CFL1 (Cofilin-1), Macaca fascicularis

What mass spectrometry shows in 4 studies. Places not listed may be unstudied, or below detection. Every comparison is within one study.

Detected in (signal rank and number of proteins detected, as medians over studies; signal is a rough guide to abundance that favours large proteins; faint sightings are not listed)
  spinal cord — rank 66 of 5200 (1 study)
  cerebral cortex — rank 77 of 5300 (1 study)
  liver — rank 380 of 4300 (1 study)
  sperm — rank 870 of 1500 (1 study)

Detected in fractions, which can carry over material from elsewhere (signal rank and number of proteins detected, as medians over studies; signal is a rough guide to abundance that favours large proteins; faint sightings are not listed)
  cerebral cortex, synaptosomes — rank 270 of 7900 (1 study)